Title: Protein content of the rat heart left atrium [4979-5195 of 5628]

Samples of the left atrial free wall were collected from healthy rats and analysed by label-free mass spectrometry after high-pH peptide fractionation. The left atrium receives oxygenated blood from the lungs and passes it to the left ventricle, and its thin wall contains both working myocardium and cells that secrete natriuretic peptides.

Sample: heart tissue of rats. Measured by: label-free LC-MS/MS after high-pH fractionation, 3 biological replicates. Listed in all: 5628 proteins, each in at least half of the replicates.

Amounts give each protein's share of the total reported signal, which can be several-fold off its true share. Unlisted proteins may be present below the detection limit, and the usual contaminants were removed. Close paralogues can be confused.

solute carrier organic anion transporter family, member 3a1 (Slco3a1) [ENSRNOP00000049659]: 2.3 ppm; protein phosphatase 4, regulatory subunit 1 (Ppp4r1) [ENSRNOP00000061977]: 2.3 ppm; zinc finger, AN1-type domain 1 (Zfand1) [ENSRNOP00000013904]: 2.3 ppm; mindbomb E3 ubiquitin protein ligase 1 (Mib1) [ENSRNOP00000018025]: 2.3 ppm, detected in 2 of 3; AT rich interactive domain 1B (Swi1 like) (Arid1b) [ENSRNOP00000022939]: 2.3 ppm, detected in 2 of 3; oculocerebrorenal syndrome of Lowe (Ocrl) [ENSRNOP00000005267]: 2.3 ppm; junction-mediating and regulatory protein (Jmy) [ENSRNOP00000065789]: 2.3 ppm; nuclear receptor coactivator 2 (Ncoa2) [ENSRNOP00000011026]: 2.3 ppm; serine palmitoyltransferase, long chain base subunit 2 (Sptlc2) [ENSRNOP00000016324]: 2.3 ppm; ciliary neurotrophic factor receptor (Cntfr) [ENSRNOP00000066185]: 2.2 ppm; Monocyte differentiation antigen CD14 (Cd14) [Q63691]: 2.2 ppm; transmembrane protein 159 (Tmem159) [ENSRNOP00000065085]: 2.2 ppm, detected in 2 of 3; mitogen-activated protein kinase kinase kinase 5 (Map3k5) [ENSRNOP00000051338]: 2.2 ppm; tRNA methyltransferase 1-like (Trmt1l) [ENSRNOP00000003517]: 2.2 ppm; oxysterol binding protein-like 5 (Osbpl5) [ENSRNOP00000028119]: 2.2 ppm; solute carrier family 11 (proton-coupled divalent metal ion transporter), member 2 (Slc11a2) [ENSRNOP00000026531]: 2.2 ppm; platelet-activating factor acetylhydrolase 2 (Pafah2) [ENSRNOP00000034439]: 2.2 ppm; mitochondrial tRNA translation optimization 1 (Mto1) [ENSRNOP00000053966]: 2.2 ppm.
ADAMTS-like protein 4 (Adamtsl4) [Q4FZU4]: 2.2 ppm; neutrophilic granule protein (Ngp) [ENSRNOP00000032468]: 2.2 ppm; caspase 1 (Casp1) [ENSRNOP00000009993]: 2.2 ppm; Activity-dependent neuroprotector homeobox protein (Adnp) [Q9JKL8]: 2.2 ppm; high mobility group nucleosomal binding domain 3 (Hmgn3) [ENSRNOP00000066015]: 2.2 ppm; LEM domain containing 2 (Lemd2) [ENSRNOP00000036495]: 2.2 ppm; similar to RIKEN cDNA 3110040N11 (RGD1305713) [ENSRNOP00000026405]: 2.2 ppm, detected in 2 of 3; Numb-like protein (Numbl) [A1L1I3]: 2.2 ppm; 2-(3-amino-3-carboxypropyl)histidine synthase subunit 2 (Dph2) [Q568Y2]: 2.2 ppm; Platelet-activating factor acetylhydrolase IB subunit alpha1 (Pafah1b3) [O35263]: 2.2 ppm, detected in 2 of 3; diacylglycerol O-acyltransferase 1 (Dgat1) [ENSRNOP00000035110]: 2.2 ppm; pseudopodium-enriched atypical kinase 1 (Peak1) [ENSRNOP00000061695]: 2.2 ppm; xylulokinase homolog (H. influenzae) (Xylb) [ENSRNOP00000019106]: 2.2 ppm; pumilio RNA-binding family member 2 (Pum2) [ENSRNOP00000008359]: 2.2 ppm; Sharpin (Sharpin) [Q9EQL9]: 2.2 ppm; S100 calcium binding protein B (S100b) [ENSRNOP00000001743]: 2.2 ppm, detected in 2 of 3; ADAM metallopeptidase domain 9 (Adam9) [ENSRNOP00000044741]: 2.2 ppm; Cd5 molecule-like (Cd5l) [ENSRNOP00000053854]: 2.2 ppm.
phospholipase A2, group VI (cytosolic, calcium-independent) (Pla2g6) [ENSRNOP00000017104]: 2.2 ppm; adaptor-related protein complex 4, sigma 1 subunit (Ap4s1) [ENSRNOP00000007887]: 2.2 ppm; PET100 homolog (S. cerevisiae) (Pet100) [ENSRNOP00000067747]: 2.2 ppm, detected in 2 of 3; proteasome (prosome, macropain) assembly chaperone 2 (Psmg2) [ENSRNOP00000024126]: 2.2 ppm; somatomedin B and thrombospondin, type 1 domain containing (Sbspon) [ENSRNOP00000009530]: 2.2 ppm; dehydrogenase/reductase (SDR family) X-linked (Dhrsx) [ENSRNOP00000031241]: 2.2 ppm; Nipped-B homolog (Drosophila) (Nipbl) [ENSRNOP00000020954]: 2.2 ppm, detected in 2 of 3; synaptosomal-associated protein 91 (Snap91) [ENSRNOP00000030821]: 2.2 ppm; TAF15 RNA polymerase II, TATA box binding protein (TBP)-associated factor (Taf15) [ENSRNOP00000043425]: 2.2 ppm, detected in 2 of 3; semaphorin 7A, GPI membrane anchor (Sema7a) [ENSRNOP00000010620]: 2.1 ppm, detected in 2 of 3; guanine nucleotide binding protein-like 3 (nucleolar)-like (Gnl3l) [ENSRNOP00000003397]: 2.1 ppm; THO complex 7 homolog (Drosophila) (Thoc7) [ENSRNOP00000010675]: 2.1 ppm, detected in 2 of 3; TBC1 domain family, member 24 (Tbc1d24) [ENSRNOP00000009105]: 2.1 ppm; unc-13 homolog D (C. elegans) (Unc13d) [ENSRNOP00000010466]: 2.1 ppm; signal transducer and activator of transcription 5A (Stat5a) [ENSRNOP00000026662]: 2.1 ppm; oxysterol binding protein 2 (Osbp2) [ENSRNOP00000060468]: 2.1 ppm; polymerase (DNA directed), delta 2, accessory subunit (Pold2) [ENSRNOP00000019288]: 2.1 ppm; coenzyme Q2 4-hydroxybenzoate polyprenyltransferase (Coq2) [ENSRNOP00000002987]: 2.1 ppm.
PIH1 domain containing 1 (Pih1d1) [ENSRNOP00000028022]: 2.1 ppm; AN1-type zinc finger protein 6 (Zfand6) [Q6DGF4]: 2.1 ppm; ATPase, class VI, type 11C (Atp11c) [ENSRNOP00000048676]: 2.1 ppm; acyl-CoA binding domain containing 5 (Acbd5) [ENSRNOP00000063354]: 2.1 ppm, detected in 2 of 3; similar to OTTHUMP00000046255 (RGD1562037) [ENSRNOP00000035031]: 2.1 ppm; Mitochondrial ribonuclease P catalytic subunit (Prorp) [B5DF07]: 2.1 ppm; Nibp [ENSRNOP00000065149]: 2.1 ppm; glucuronidase, beta (Gusb) [ENSRNOP00000045033]: 2.1 ppm; Death-associated protein kinase 3 (Dapk3) [O88764]: 2.1 ppm, detected in 2 of 3; myeloperoxidase (Mpo) [ENSRNOP00000059901]: 2.1 ppm; DEAH (Asp-Glu-Ala-His) box polypeptide 38 (Dhx38) [ENSRNOP00000019810]: 2.1 ppm; glutamate receptor, ionotropic, AMPA 3 (Gria3) [ENSRNOP00000010367]: 2.1 ppm; methylphosphate capping enzyme (Mepce) [ENSRNOP00000067286]: 2.1 ppm; histone deacetylase 4 (Hdac4) [ENSRNOP00000027622]: 2.1 ppm, detected in 2 of 3; loss of heterozygosity, 12, chromosomal region 1 (Borcs5) [ENSRNOP00000008645]: 2.1 ppm; misshapen-like kinase 1 (Mink1) [ENSRNOP00000050929]: 2.1 ppm; Cd2 (cytoplasmic tail) binding protein 2 (Cd2bp2) [ENSRNOP00000023285]: 2.1 ppm; arrestin, beta 2 (Arrb2) [ENSRNOP00000026207]: 2.1 ppm.
pre-mRNA processing factor 39 (Prpf39) [ENSRNOP00000061487]: 2.1 ppm; Torsin-3A (Tor3a) [Q5M936]: 2.1 ppm, detected in 2 of 3; Inactive phospholipid phosphatase 7 (Plpp7) [Q5FVJ3]: 2.1 ppm, detected in 2 of 3; N-myc (and STAT) interactor (Nmi) [ENSRNOP00000035928]: 2.1 ppm, detected in 2 of 3; craniofacial development protein 1 (Cfdp1) [ENSRNOP00000026249]: 2.1 ppm, detected in 2 of 3; Dihydrofolate reductase (Dhfr) [Q920D2]: 2.1 ppm, detected in 2 of 3; protein phosphatase 1, regulatory subunit 10 (Ppp1r10) [ENSRNOP00000001053]: 2.1 ppm; mitochondrial calcium uptake family, member 3 (Micu3) [ENSRNOP00000017025]: 2.1 ppm; fibronectin type III domain containing 3a (Fndc3a) [ENSRNOP00000062773]: 2.1 ppm; ring finger protein 40, E3 ubiquitin protein ligase (Rnf40) [ENSRNOP00000025500]: 2.1 ppm; mortality factor 4 like 1 (Morf4l1), mRNA (Morf4l1) [ENSRNOP00000019471]: 2.1 ppm; cell division cycle 26 (Cdc26) [ENSRNOP00000049754]: 2.1 ppm, detected in 2 of 3; integrator complex subunit 4 (Ints4) [ENSRNOP00000016770]: 2.1 ppm, detected in 2 of 3; Retinol dehydrogenase 10 (Rdh10) [Q80ZF7]: 2.1 ppm, detected in 2 of 3; maltase-glucoamylase (Mgam) [ENSRNOP00000016912]: 2.1 ppm; Ubiquinol-cytochrome-c reductase complex assembly factor 3 (Uqcc3) [P0CD94]: 2.1 ppm; Tnf receptor-associated factor 2 (Traf2) [ENSRNOP00000008253]: 2.1 ppm, detected in 2 of 3; UHRF1 binding protein 1 (Uhrf1bp1) [ENSRNOP00000046054]: 2.1 ppm.
regulator of G-protein signaling 18 (Rgs18) [ENSRNOP00000005324]: 2 ppm, detected in 2 of 3; autophagy related 2B (Atg2b) [ENSRNOP00000006131]: 2 ppm; cylindromatosis (turban tumor syndrome) (Cyld) [ENSRNOP00000018888]: 2 ppm; SR-related CTD-associated factor 4 (Scaf4) [ENSRNOP00000047258]: 2 ppm, detected in 2 of 3; angiopoietin 1 (Angpt1) [ENSRNOP00000007979]: 2 ppm, detected in 2 of 3; protein phosphatase 1, regulatory subunit 13B (Ppp1r13b) [ENSRNOP00000059338]: 2 ppm; beta-1,3-glucuronyltransferase 3 (B3gat3) [ENSRNOP00000026875]: 2 ppm, detected in 2 of 3; oxysterol binding protein-like 2 (Osbpl2) [ENSRNOP00000010632]: 2 ppm; alpha tubulin acetyltransferase 1 (Atat1) [ENSRNOP00000001065]: 2 ppm; sparc/osteonectin, cwcv and kazal-like domains proteoglycan (testican) 2 (Spock2) [ENSRNOP00000000698]: 2 ppm, detected in 2 of 3; cytochrome P450, family 2, subfamily t, polypeptide 1 (Cyp2t1) [ENSRNOP00000061482]: 2 ppm, detected in 2 of 3; SMAD family member 2 (Smad2) [ENSRNOP00000048329]: 2 ppm, detected in 2 of 3; thyroid hormone receptor interactor 6 (Trip6) [ENSRNOP00000064918]: 2 ppm, detected in 2 of 3; Serine/threonine-protein phosphatase 2A 56 kDa regulatory subunit beta isoform (Ppp2r5b) [Q80W83]: 2 ppm, detected in 2 of 3; phosphoinositide kinase, FYVE finger containing (Pikfyve) [ENSRNOP00000020447]: 2 ppm, detected in 2 of 3; cyclin-dependent kinase 14 (Cdk14) [ENSRNOP00000009417]: 2 ppm; ATPase, class II, type 9A (Atp9a) [ENSRNOP00000064988]: 2 ppm; Wilms tumor 1 associated protein (Wtap) [ENSRNOP00000025936]: 2 ppm.
Hephaestin (Heph) [Q920H8]: 2 ppm; rCG54286-like (ENSRNOG00000020628) [ENSRNOP00000027998]: 2 ppm; sperm antigen with calponin homology and coiled-coil domains 1 (Specc1) [ENSRNOP00000054612]: 2 ppm; N-lysine methyltransferase SETD6 (Setd6) [D3ZSK5]: 2 ppm; phosphodiesterase 4D, cAMP-specific (Pde4d) [ENSRNOP00000067171]: 2 ppm, detected in 2 of 3; phosphatase and actin regulator 4 (Phactr4) [ENSRNOP00000065513]: 2 ppm; Cyclic GMP-AMP phosphodiesterase SMPDL3A (Smpdl3a) [Q641Z7]: 2 ppm; cytochrome c oxidase assembly factor 4 (Coa4) [ENSRNOP00000035296]: 2 ppm, detected in 2 of 3; hypothetical protein LOC100233176 (Gon7) [ENSRNOP00000062115]: 2 ppm, detected in 2 of 3; fibronectin type III domain containing 3B (Fndc3b) [ENSRNOP00000038770]: 2 ppm; family with sequence similarity 96, member A (Fam96a) [ENSRNOP00000022999]: 2 ppm; schwannomin interacting protein 1 (Schip1) [ENSRNOP00000054283]: 2 ppm; nucleoporin NUP188 homolog (Nup188) [ENSRNOP00000032298]: 2 ppm; fucosidase, alpha-L- 1, tissue (Fuca1) [ENSRNOP00000012455]: 2 ppm, detected in 2 of 3; RAB3A interacting protein (rabin3)-like 1 (Rab3il1) [ENSRNOP00000027611]: 1.9 ppm, detected in 2 of 3; vacuolar ATPase assembly integral membrane protein VMA21-like (rCG_56798) [ENSRNOP00000067226]: 1.9 ppm, detected in 2 of 3; coiled-coil-helix-coiled-coil-helix domain containing 5 (Chchd5) [ENSRNOP00000024942]: 1.9 ppm; [F-actin]-monooxygenase MICAL2 (Mical2) [D4A1F2]: 1.9 ppm, detected in 2 of 3.
P2R1A-PPP2R2A-interacting phosphatase regulator 1 (Pabir1) [Q6AYT4]: 1.9 ppm; Rho GTPase activating protein 26 (Arhgap26) [ENSRNOP00000018843]: 1.9 ppm; glutathione peroxidase 8 (Gpx8) [ENSRNOP00000013979]: 1.9 ppm, detected in 2 of 3; Bcl2-like 1, pseudogene 1 (Bcl2l1-ps1) [ENSRNOP00000024954]: 1.9 ppm; mitochondrial methionyl-tRNA formyltransferase (Mtfmt) [ENSRNOP00000019671]: 1.9 ppm; SLIT-ROBO Rho GTPase activating protein 2 (Srgap2) [ENSRNOP00000008976]: 1.9 ppm; NFKB inhibitor interacting Ras-like 2 (Nkiras2) [ENSRNOP00000024543]: 1.9 ppm; C-type lectin domain family 16, member A (Clec16a) [ENSRNOP00000003541]: 1.9 ppm, detected in 2 of 3; sema domain, immunoglobulin domain (Ig), transmembrane domain (TM) and short cytoplasmic domain, (semaphorin) 4B (Sema4b) [ENSRNOP00000030864]: 1.9 ppm, detected in 2 of 3; NOP10 ribonucleoprotein (Nop10) [ENSRNOP00000006887]: 1.9 ppm; nuclear receptor co-repressor 1 (Ncor1) [ENSRNOP00000054491]: 1.9 ppm, detected in 2 of 3; Caspase-8 (Casp8) [Q9JHX4]: 1.9 ppm; YY1 transcription factor (Yy1) [ENSRNOP00000005743]: 1.9 ppm, detected in 2 of 3; cullin 7 (LOC680835) [ENSRNOP00000024266]: 1.9 ppm; probable rRNA-processing protein EBP2-like (Ebna1bp2) [ENSRNOP00000067854]: 1.9 ppm; NAD(+) hydrolase SARM1 (Sarm1) [D3ZUM2]: 1.9 ppm, detected in 2 of 3; solute carrier family 27 (fatty acid transporter), member 4 (Slc27a4) [ENSRNOP00000019500]: 1.9 ppm; Sphingosine 1-phosphate receptor 1 (S1pr1) [P48303]: 1.9 ppm, detected in 2 of 3.
influenza virus NS1A binding protein (ENSRNOG00000048902) [ENSRNOP00000061111]: 1.9 ppm, detected in 2 of 3; calcium/calmodulin-dependent serine protein kinase (MAGUK family) (Cask) [ENSRNOP00000004187]: 1.9 ppm; Cysteine protease ATG4B (Atg4b) [A0A0G2QC33]: 1.9 ppm, detected in 2 of 3; similar to mKIAA1045 protein (Phf24) [ENSRNOP00000043211]: 1.9 ppm, detected in 2 of 3; heart development protein with EGF-like domains 1 (Heg1) [ENSRNOP00000002443]: 1.9 ppm; interferon regulatory factor 3 (Irf3) [ENSRNOP00000027786]: 1.9 ppm; ADP-ribosylation factor-like protein 6-interacting protein 6 (Arl6ip6) [Q68FV2]: 1.9 ppm; Rho GTPase activating protein 29 (Arhgap29) [ENSRNOP00000017076]: 1.8 ppm; AT hook containing transcription factor 1 (Ahctf1) [ENSRNOP00000037261]: 1.8 ppm; proprotein convertase subtilisin/kexin type 6 (Pcsk6) [ENSRNOP00000015845]: 1.8 ppm, detected in 2 of 3; N-sulfoglucosamine sulfohydrolase (Sgsh) [ENSRNOP00000065414]: 1.8 ppm, detected in 2 of 3; exosome component 4 (Exosc4) [ENSRNOP00000016464]: 1.8 ppm, detected in 2 of 3; WD repeat-containing protein 91 (Wdr91) [B2RYI0]: 1.8 ppm, detected in 2 of 3; ankyrin repeat and KH domain containing 1 (Eif4ebp3) [ENSRNOP00000024825]: 1.8 ppm; proteasome (prosome, macropain) assembly chaperone 3 (Psmg3) [ENSRNOP00000001716]: 1.8 ppm, detected in 2 of 3; dysbindin (dystrobrevin binding protein 1) domain containing 2 (Dbndd2) [ENSRNOP00000019688]: 1.8 ppm; phosphatidylinositol transfer protein, membrane-associated 2 (Pitpnm2) [ENSRNOP00000041143]: 1.8 ppm, detected in 2 of 3; ATPase, Na+/K+ transporting, beta 2 polypeptide (Atp1b2) [ENSRNOP00000015076]: 1.8 ppm, detected in 2 of 3.
general transcription factor IIA, 2 (Gtf2a2) [ENSRNOP00000014706]: 1.8 ppm; Bruton agammaglobulinemia tyrosine kinase (Btk) [ENSRNOP00000047924]: 1.8 ppm; discoidin domain receptor tyrosine kinase 2 (Ddr2) [ENSRNOP00000003901]: 1.8 ppm, detected in 2 of 3; ST3 beta-galactoside alpha-2,3-sialyltransferase 6 (St3gal6) [ENSRNOP00000002255]: 1.8 ppm, detected in 2 of 3; nuclear pore associated protein (Nup50) [ENSRNOP00000018155]: 1.8 ppm, detected in 2 of 3; ribosomal protein S6 kinase, polypeptide 4 (Rps6ka4) [ENSRNOP00000028678]: 1.8 ppm; UPF3 regulator of nonsense transcripts homolog B (yeast) (Upf3b) [ENSRNOP00000029696]: 1.8 ppm, detected in 2 of 3; small VCP/p97-interacting protein (Svip) [ENSRNOP00000052878]: 1.8 ppm, detected in 2 of 3; Transforming growth factor beta receptor type 3 (Tgfbr3) [P26342]: 1.8 ppm, detected in 2 of 3; Probable phospholipid-transporting ATPase IIB (Atp9b) [D4ABB8]: 1.8 ppm, detected in 2 of 3; protein tyrosine phosphatase, receptor type, D (Ptprd) [ENSRNOP00000065243]: 1.8 ppm; ArfGAP with SH3 domain, ankyrin repeat and PH domain 1 (Asap1) [ENSRNOP00000059763]: 1.8 ppm; Ashwin (RGD1310553) [Q5RJT0]: 1.8 ppm, detected in 2 of 3; peptidylprolyl isomerase G (Ppig) [ENSRNOP00000010216]: 1.8 ppm; TEA domain family member 1 (Tead1) [ENSRNOP00000021020]: 1.8 ppm, detected in 2 of 3; acyl-CoA synthetase long-chain family member 3 (Acsl3) [ENSRNOP00000020161]: 1.8 ppm, detected in 2 of 3; Protein IWS1 homolog (Iws1) [Q3SWT4]: 1.8 ppm; golgin A7 (Golga7) [ENSRNOP00000033324]: 1.8 ppm, detected in 2 of 3.
integrin, alpha 9 (Itga9) [ENSRNOP00000015113]: 1.8 ppm, detected in 2 of 3; cyclin-dependent kinase inhibitor 2C (p18, inhibits CDK4) (Cdkn2c) [ENSRNOP00000012088]: 1.8 ppm, detected in 2 of 3; tRNA methyltransferase 2 homolog A (S. cerevisiae) (Trmt2a) [ENSRNOP00000044510]: 1.8 ppm, detected in 2 of 3; TNFRSF1A-associated via death domain (Tradd) [ENSRNOP00000020405]: 1.7 ppm; migration and invasion enhancer 1 (Mien1) [ENSRNOP00000009485]: 1.7 ppm, detected in 2 of 3; F-box protein 4 (Fbxo4) [ENSRNOP00000020925]: 1.7 ppm; similar to DNA-directed RNA polymerase II 7.6 kDa polypeptide (RPB10) (RPB7.6) (RPABC5) (Polr2l) [ENSRNOP00000026113]: 1.7 ppm; docking protein 7 (Dok7) [ENSRNOP00000036262]: 1.7 ppm; transmembrane protein 88 (Tmem88) [ENSRNOP00000013439]: 1.7 ppm; Tetraspanin-13 (Tspan13) [Q5FVL6]: 1.7 ppm, detected in 2 of 3; FYVE, RhoGEF and PH domain containing 5 (Fgd5) [ENSRNOP00000040013]: 1.7 ppm, detected in 2 of 3; Inositol-trisphosphate 3-kinase B (Itpkb) [P42335]: 1.7 ppm; solute carrier family 9, subfamily A (NHE8, cation proton antiporter 8), member 8 (Slc9a8) [ENSRNOP00000012175]: 1.7 ppm, detected in 2 of 3; Cytochrome P450 2D4 (Cyp2d4) [Q64680]: 1.7 ppm, detected in 2 of 3; serine/threonine kinase 25 (Stk25) [ENSRNOP00000024487]: 1.7 ppm, detected in 2 of 3; Ubiquitin-associated protein 1 (Ubap1) [Q5XIS7]: 1.7 ppm; complexin 2 (Cplx2) [ENSRNOP00000000117]: 1.7 ppm, detected in 2 of 3; death-associated protein kinase 2 (Dapk2) [ENSRNOP00000023372]: 1.7 ppm, detected in 2 of 3.
RAB3B, member RAS oncogene family (Rab3b) [ENSRNOP00000010645]: 1.7 ppm; hypothetical protein LOC690871 (LOC690871) [ENSRNOP00000063253]: 1.7 ppm, detected in 2 of 3; nudix (nucleoside diphosphate linked moiety X)-type motif 14 (Nudt14) [ENSRNOP00000019550]: 1.7 ppm, detected in 2 of 3; Tyrosine-protein kinase Fyn (Fyn) [Q62844]: 1.7 ppm; A kinase (PRKA) anchor protein 8-like (Akap8l) [ENSRNOP00000008560]: 1.7 ppm, detected in 2 of 3; protein tyrosine phosphatase, receptor type, J (Ptprj) [ENSRNOP00000044688]: 1.7 ppm; derlin 1 (Derl1) [ENSRNOP00000007484]: 1.7 ppm, detected in 2 of 3; Protein N-terminal glutamine amidohydrolase (Ntaq1) [Q5BJV9]: 1.7 ppm, detected in 2 of 3; Phosphatidylinositol 5-phosphate 4-kinase type-2 alpha (Pip4k2a) [Q9R0I8]: 1.7 ppm, detected in 2 of 3; breast cancer anti-estrogen resistance 1 (Bcar1) [ENSRNOP00000039940]: 1.7 ppm, detected in 2 of 3; argonaute RISC catalytic component 3 (Ago3) [ENSRNOP00000050518]: 1.7 ppm, detected in 2 of 3; cysteine and glycine-rich protein 2 (Csrp2) [ENSRNOP00000061356]: 1.7 ppm; Biogenesis of lysosome-related organelles complex 1 subunit 1 (Bloc1s1) [D3ZKU7]: 1.7 ppm, detected in 2 of 3; UEV and lactate/malate dehyrogenase domains (Uevld) [ENSRNOP00000049188]: 1.7 ppm; hematopoietic cell specific Lyn substrate 1 (Hcls1) [ENSRNOP00000003326]: 1.7 ppm, detected in 2 of 3; aquarius intron-binding spliceosomal factor (Aqr) [ENSRNOP00000011950]: 1.7 ppm; ADP-ribosylation factor-like protein 2-binding protein (Arl2bp) [Q4V8C5]: 1.7 ppm; TAO kinase 2 (Taok2) [ENSRNOP00000061854]: 1.7 ppm, detected in 2 of 3.
nuclear receptor coactivator 1 (Ncoa1) [ENSRNOP00000061906]: 1.7 ppm.